MARCKS Myristoylated alanine-rich C-kinase substrate in Homo sapiens (entries 1 to 255 of 1533)

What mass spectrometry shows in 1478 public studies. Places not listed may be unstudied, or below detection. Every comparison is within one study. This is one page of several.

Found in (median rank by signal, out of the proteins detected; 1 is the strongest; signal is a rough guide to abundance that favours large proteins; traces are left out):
- telencephalic organoids  #6 of 5900 (1 study)
- mammary xenograft tumor (Homo sapiens with Mus musculus)  #18 of 8100 (1 study)
- lung microvascular endothelial cells  #15 of 4600 (1 study)
- frontal lobe  #18 of 3000 (1 study)
- RCC4 cells  #31 of 6300 (1 study)
- iPSC-derived midbrain dopaminergic neurons  #39 of 6800 (2 studies, 37 to 41)
- K029A cells  #46 of 6600 (1 study)
- double-positive cells  #45 of 5800 (1 study)
- iPSC-derived neural cells  #57 of 8300 (1 study)
- neurons  #49 of 5800 (1 study)
- bone marrow stromal stem cells  #43 of 3700 (1 study)
- LGG275 astrocytoma cells  #54 of 5300 (1 study)
- cultured breast cell line  #65 of 6900 (1 study)
- skeletal muscle organoids  #28 of 920 (1 study)
- monocyte-derived mature dendritic cells  #66 of 3900 (1 study)
- pluripotent stem cell-derived neurons  #68 of 4100 (1 study)
- neural stem cell spheroids  #57 of 2600 (1 study)
- monocyte-derived mature dendritic cells (Homo sapiens with Human alphaherpesvirus 2)  #71 of 3900 (1 study)
- iPSC-derived cortical neurons  #88 of 5500 (2 studies, 42 to 130)
- iPSC-derived retinal pigment epithelium  #100 of 7600 (1 study)
- brain organoids (Homo sapiens with Oropouche virus)  #92 of 5200 (1 study)
- patient-derived glioblastoma cells  #86 of 4100 (1 study)
- iPSC-derived skeletal muscle cells  #46 of 1200 (1 study)
- cerebellum  #83 of 3700 (5 studies, 23 to 960)
- olfactory neuroepithelial cells  #77 of 2900 (1 study)
- neuroepithelial stem cells  #83 of 3200 (1 study)
- mature monocyte-derived dendritic cells  #90 of 3800 (1 study)
- colon goblet cells  #120 of 6800 (1 study)
- monocyte-derived mature dendritic cells (Homo sapiens with Human alphaherpesvirus 1)  #97 of 3900 (1 study)
- SK-N-SH cells  #90 of 3300 (1 study)
- synovial fibroblasts  #100 of 4100 (2 studies, 51 to 150)
- bone marrow mesenchymal stromal cells  #120 of 4800 (2 studies, 94 to 150)
- hippocampal graft (Homo sapiens with Mus musculus)  #150 of 7600 (1 study)
- Huh7 cells (Homo sapiens with SARS coronavirus)  #140 of 6500 (1 study)
- cerebral organoids  #130 of 5400 (9 studies, middle half 30 to 500)
- KURAMOCHI cells  #130 of 5100 (1 study)
- 1BR3-hTERT cells  #160 of 7400 (1 study)
- iPSC-derived neuronal cells  #160 of 7600 (1 study)
- SK-N-SH cells (Homo sapiens with Japanese encephalitis virus)  #110 of 3200 (1 study)
- bronchoalveolar lavage fluid (Homo sapiens with Severe acute respiratory syndrome coronavirus 2)  #51 of 720 (1 study)
- mature monocyte-derived dendritic cells (Homo sapiens with human herpesvirus 2)  #120 of 3800 (1 study)
- GSC456 glioblastoma stem cells  #160 of 7000 (1 study)
- SK-N-SH cells (Homo sapiens with West Nile virus)  #110 of 3200 (1 study)
- dental pulp stem cells  #130 of 4400 (1 study)
- neural progenitor cells  #150 of 5700 (5 studies, 20 to 680)
- LX-2 cells  #170 of 7300 (2 studies, 86 to 260)
- bone marrow mesenchymal progenitor cells  #120 of 3500 (1 study)
- cerebral cortex  #150 of 5500 (5 studies, 150 to 800)
- cerebellar cortex  #80 of 1500 (1 study)
- HMy2.C1R cells  #180 of 7700 (1 study)
- dermal lymphatic endothelial cells  #140 of 4600 (1 study)
- NLF cells  #130 of 3600 (1 study)
- lentoid bodies  #200 of 8700 (1 study)
- foreskin fibroblasts  #120 of 3000 (3 studies, 55 to 770)
- olfactory bulb  #120 of 3000 (2 studies)
- iPSC-derived dopaminergic neurons  #200 of 8800 (1 study)
- SK-MEL-147 cells  #200 of 8000 (1 study)
- liver sinusoidal endothelial cells  #190 of 6800 (1 study)
- dorsolateral prefrontal cortex  #120 of 2800 (1 study)
- midbrain organoids  #150 of 4400 (2 studies, 43 to 260)
- Huh7 xenograft tumor (Homo sapiens with Mus musculus)  #150 of 4400 (1 study)
- neural stem cells  #210 of 8400 (2 studies, 59 to 370)
- HMC3 cells  #210 of 8100 (2 studies)
- high-grade glioma  #140 of 3500 (2 studies, 100 to 180)
- differentiated neurons  #140 of 3200 (1 study)
- Hs68 cells  #83 of 1200 (1 study)
- brain  #160 of 4500 (4 studies, 87 to 560)
- iPSC-derived neural stem cells  #98 of 1500 (1 study)
- HFFF-TERT fibroblasts (Homo sapiens with Vaccinia virus)  #210 of 6900 (2 studies, 160 to 270)
- NBL-S cells  #160 of 3900 (1 study)
- SGBS preadipocytes  #130 of 2600 (1 study)
- ventricular zone  #140 of 2600 (1 study)
- fibroblasts (Homo sapiens with Murine respirovirus)  #230 of 7300 (1 study)
- PNT1A cells  #200 of 5300 (1 study)
- HFFF2 cells  #220 of 6700 (1 study)
- Huh7 cells (Homo sapiens with MERS coronavirus)  #220 of 6900 (1 study)
- hepatic stellate cells  #220 of 6400 (1 study)
- cortical organoids  #190 of 4800 (5 studies, 19 to 670)
- glioblastoma  #160 of 3400 (8 studies, middle half 140 to 880)
- colon submucosa/wall  #160 of 3000 (1 study)
- hippocampus  #180 of 4100 (3 studies, 120 to 240)
- cholangiocytes  #250 of 7500 (1 study)
- BT40 cells  #200 of 4600 (1 study)
- HFFF-TERT fibroblasts  #240 of 6900 (2 studies, 200 to 280)
- CuFi-5 cells  #180 of 3700 (1 study)
- induced hepatocytes  #230 of 5900 (1 study)
- mesangial cells  #250 of 6800 (1 study)
- luminal progenitor cells  #240 of 5800 (1 study)
- iris  #160 of 2800 (1 study)
- DKFZ-BT40 cells  #230 of 5600 (1 study)
- Patu-T cells  #160 of 2800 (1 study)
- iPSC-derived neurons  #260 of 6800 (6 studies, 45 to 1800)
- NCI-H1975 cells  #280 of 7900 (1 study)
- hTERT-BJ-5ta fibroblasts  #150 of 2300 (1 study)
- head and neck squamous cell carcinoma tumor  #300 of 9200 (1 study)
- microglia  #270 of 7200 (1 study)
- HEK293 Flp-In cells  #300 of 8400 (1 study)
- SK-N-BE(2) cells  #260 of 6600 (2 studies, 150 to 370)
- stem cell-derived islets  #220 of 4700 (1 study)
- substantia nigra  #180 of 3200 (4 studies, 91 to 270)
- KGN cells  #210 of 4100 (3 studies, 74 to 220)
- Huh7 cells (Homo sapiens with Zika virus)  #140 of 1800 (1 study)
- iPSC-derived astrocytes (Homo sapiens with JC polyomavirus)  #290 of 7600 (1 study)
- glioblastoma tumor  #180 of 3100 (1 study)
- spleen  #190 of 3200 (1 study)
- AC16 cells  #270 of 6500 (2 studies, 230 to 310)
- articular chondrocytes  #91 of 730 (1 study)
- pluripotent stem cells  #260 of 5600 (1 study)
- induced neurons  #260 of 5900 (5 studies, 76 to 1400)
- Huh-7 Lunet cells  #180 of 2700 (1 study)
- QH cells  #210 of 3500 (1 study)
- brainstem  #230 of 4000 (1 study)
- LPS141 cells  #290 of 6600 (1 study)
- SK-N-BE(2) cells (Homo sapiens with Human alphaherpesvirus 3)  #270 of 5600 (1 study)
- HUVEC  #280 of 6000 (7 studies, 15 to 1800)
- SaOS-2 cells  #270 of 5400 (2 studies, 190 to 350)
- MCF7-TR cells  #130 of 1300 (1 study)
- adipose-derived stem cells  #210 of 3100 (1 study)
- Hep3B2.1-7 cells  #310 of 6600 (1 study)
- SK-MEL-2 cells  #310 of 6600 (1 study)
- iPSC-derived neural stem cells (Homo sapiens with Dengue virus)  #150 of 1500 (1 study)
- iPSC-derived microglia  #310 of 6500 (3 studies, 90 to 680)
- differentiated neural progenitor cells  #300 of 5900 (1 study)
- SD-1 cells  #290 of 5700 (1 study)
- IMR-32 cells  #220 of 3200 (1 study)
- Huh7 cells  #320 of 6500 (14 studies, middle half 240 to 480)
- MNT-1 cells  #300 of 5800 (2 studies, 260 to 340)
- buccal epithelial cells  #84 of 440 (1 study)
- HFF-1 cells  #270 of 4700 (4 studies, 87 to 660)
- neuroblastoma cells  #160 of 1600 (3 studies, 93 to 260)
- RD cells  #360 of 7700 (2 studies, 260 to 450)
- bone marrow stromal cells  #220 of 2800 (2 studies, 200 to 230)
- premotor cortex  #250 of 3700 (1 study)
- umbilical vein endothelial cells  #260 of 4100 (6 studies, 91 to 590)
- OVCAR-3 cells  #360 of 7300 (3 studies, 330 to 2300)
- Mast97 cells  #390 of 8700 (1 study)
- iPSC-derived cardiomyocyte differentiation culture  #280 of 4400 (1 study)
- cortex-derived Silk-Ovarioids  #100 of 580 (1 study)
- 3D bone model  #250 of 3300 (1 study)
- kidney organoids  #270 of 3800 (2 studies, 180 to 360)
- bronchial epithelial cells (Homo sapiens with Severe acute respiratory syndrome-related coronavirus)  #320 of 5400 (1 study)
- SUIT-2.028 cells  #180 of 1700 (1 study)
- Flp-In 293 cells  #380 of 7700 (1 study)
- ReN-derived astrocytes  #210 of 2300 (1 study)
- kidney tubular epithelial cells  #420 of 9200 (1 study)
- RPE1 cells  #300 of 4600 (3 studies, 200 to 1200)
- circulating osteoprogenitor cells  #240 of 2900 (1 study)
- testicular peritubular cells  #230 of 2600 (2 studies, 140 to 320)
- aortic valve  #280 of 3800 (1 study)
- uterine fluid  #220 of 2400 (1 study)
- urinary bladder  #310 of 4600 (1 study)
- SK-HEP-1 cells  #280 of 3600 (1 study)
- iPSC-derived cardioids  #310 of 4600 (1 study)
- NCI-H2030 cells  #340 of 5600 (2 studies, 310 to 380)
- T2 cells  #320 of 4700 (1 study)
- liver endothelial cells  #420 of 8400 (1 study)
- coronary artery smooth muscle cells  #280 of 3600 (2 studies, 230 to 320)
- EA.hy926 cells  #410 of 7900 (2 studies, 290 to 540)
- BJ-5ta cells  #380 of 6400 (1 study)
- iPSC-derived myoblasts  #360 of 5700 (1 study)
- SH-SY5Y cells  #400 of 7100 (16 studies, middle half 180 to 680)
- liver metastasis  #400 of 7000 (1 study)
- RERF-LC-KJ cells  #270 of 3300 (1 study)
- HaCaT cells (Homo sapiens with Human alphaherpesvirus 1)  #360 of 5800 (1 study)
- medulloblastoma  #420 of 7700 (2 studies, 72 to 770)
- epidermis of skin equivalent  #290 of 3700 (1 study)
- A431/CCKBR cells  #290 of 3500 (1 study)
- macrophages  #300 of 3900 (1 study)
- HCA2 fibroblasts  #220 of 2000 (1 study)
- MAST109 cells  #460 of 8700 (1 study)
- cardiac endothelial cells  #450 of 8400 (1 study)
- granulosa cells  #310 of 4000 (4 studies, 190 to 640)
- amnion  #230 of 2100 (1 study)
- mitral valve  #270 of 3000 (1 study)
- THP-1 cells (Homo sapiens with Mycobacterium marinum)  #280 of 3100 (1 study)
- bronchial epithelial cells  #300 of 3700 (3 studies, 250 to 1000)
- breast milk  #45 of 78 (1 study)
- HD-MB03 cells  #340 of 4300 (2 studies, 94 to 580)
- brain endothelial cells  #470 of 8500 (1 study)
- bronchial epithelial cells (Homo sapiens with Severe acute respiratory syndrome coronavirus 2)  #370 of 5400 (1 study)
- hCMEC/D3 cells  #380 of 5500 (2 studies, 260 to 510)
- stem cell-derived cardiomyocyte aggregates  #330 of 4000 (1 study)
- PC-3 cells  #420 of 6400 (9 studies, middle half 260 to 880)
- dermal fibroblasts  #380 of 5300 (10 studies, middle half 130 to 790)
- VCaP cells  #410 of 6300 (2 studies, 280 to 550)
- 1321N1 cells  #540 of 11000 (1 study)
- SNU-423 cells  #430 of 6600 (1 study)
- motor cortex  #290 of 3000 (1 study)
- medulla oblongata  #280 of 2900 (1 study)
- Huh7 cells (Homo sapiens with Dengue virus)  #230 of 1800 (1 study)
- brain microvascular endothelial cells  #370 of 4900 (5 studies, 140 to 720)
- SK-MEL-239 cells  #360 of 4700 (1 study)
- NB1 cells  #490 of 8300 (2 studies, 270 to 700)
- LNCaP AI cells  #440 of 6700 (1 study)
- lung endothelial cells  #490 of 8500 (1 study)
- U251 cells  #390 of 5200 (3 studies, 71 to 2400)
- Tig120 fibroblasts  #320 of 3500 (1 study)
- bronchoalveolar lavage fluid  #210 of 1400 (2 studies, 120 to 290)
- kidney endothelial cells  #500 of 8500 (1 study)
- metastatic pancreatic ductal adenocarcinoma tumor  #450 of 7000 (1 study)
- SU-DIPGXIII cells  #280 of 2600 (1 study)
- mammary epithelial and breast cancer cell lines  #360 of 4300 (1 study)
- OPM-2 cells  #490 of 8100 (1 study)
- iPSC-derived astrocytes  #450 of 6800 (4 studies, 170 to 2300)
- iPSC-derived midbrain progenitor cells  #450 of 6700 (1 study)
- MDA-MB-436 cells  #220 of 1600 (1 study)
- HLE-B3 cells  #380 of 4600 (1 study)
- skin fibroblasts  #350 of 3900 (10 studies, middle half 190 to 400)
- myoblasts (Homo sapiens with Zika virus)  #320 of 3300 (1 study)
- blood outgrowth endothelial cells  #530 of 8300 (1 study)
- BLM cells  #520 of 7700 (1 study)
- tumor interstitial fluid  #220 of 1400 (2 studies, 200 to 240)
- endothelial colony forming cells  #540 of 8300 (1 study)
- endometrial stromal cells  #220 of 1300 (1 study)
- 293T cells (Homo sapiens with Severe acute respiratory syndrome coronavirus 2)  #530 of 7600 (1 study)
- gastric cancer cell lines  #530 of 7500 (1 study)
- HEK293 cells  #450 of 5500 (52 studies, middle half 270 to 800)
- H1688 cells  #290 of 2200 (1 study)
- A431 cells  #490 of 6200 (4 studies, 290 to 930)
- A549-ACE2 cells (Homo sapiens with Severe acute respiratory syndrome-related coronavirus)  #470 of 5700 (1 study)
- white matter  #280 of 2000 (6 studies, 130 to 570)
- OMM2.3 cells  #360 of 3300 (1 study)
- ES-2 cells  #440 of 4800 (1 study)
- prefrontal cortex  #250 of 1600 (3 studies, 240 to 280)
- lung airway cells  #240 of 1500 (1 study)
- HPB-ALL cells  #360 of 3200 (1 study)
- pancreatic neuroendocrine neoplasm  #530 of 7000 (1 study)
- AsPC-1 cells  #400 of 4000 (3 studies, 280 to 1600)
- medulla-derived Silk-Ovarioids  #150 of 580 (1 study)
- embryonic stem cells  #540 of 7100 (6 studies, 61 to 2500)
- HPNE cells  #460 of 4900 (1 study)
- MEL202 R625G-DEG cells  #580 of 7900 (1 study)
- SQ20B cells  #370 of 3200 (1 study)
- gingival fibroblasts (Homo sapiens with Human alphaherpesvirus 1)  #470 of 5200 (1 study)
- cardiac fibroblasts  #410 of 3900 (1 study)
- oral squamous cell carcinoma tissue  #270 of 1700 (1 study)
- meibomian gland carcinoma cells  #400 of 3800 (1 study)
- hTERT RPE-1 cells  #550 of 7100 (3 studies, 430 to 590)
- BT-20 cells  #590 of 8100 (1 study)
- synovial membrane  #560 of 7000 (1 study)
- aortic endothelial cells  #530 of 6100 (2 studies, 520 to 540)
- HGEK-16 gingival keratinocytes (Homo sapiens with Aggregatibacter aphrophilus)  #390 of 3300 (1 study)
- HFE cells  #280 of 1700 (1 study)
- BEAS-2B cells  #340 of 2500 (3 studies, 150 to 2600)
- KM12L4a cells  #520 of 5600 (1 study)
- NIH:OVCAR-3 cells  #480 of 4900 (1 study)
- HEK293A cells  #460 of 4400 (1 study)
- SK-N-SH cells (Homo sapiens with Severe acute respiratory syndrome coronavirus 2)  #470 of 4600 (1 study)
- cytotrophoblast progenitor cells  #380 of 2900 (1 study)
- iPSC-derived cardiac cells  #580 of 6800 (1 study)
- KYSE-270 cells  #640 of 8300 (1 study)
- glioblastoma stem cells  #380 of 2900 (2 studies, 270 to 490)
- HaCaT cells  #360 of 2500 (9 studies, middle half 250 to 490)
- HFF-1 cells (Homo sapiens with Monkeypox virus)  #390 of 3000 (1 study)
- TT cells  #640 of 8100 (1 study)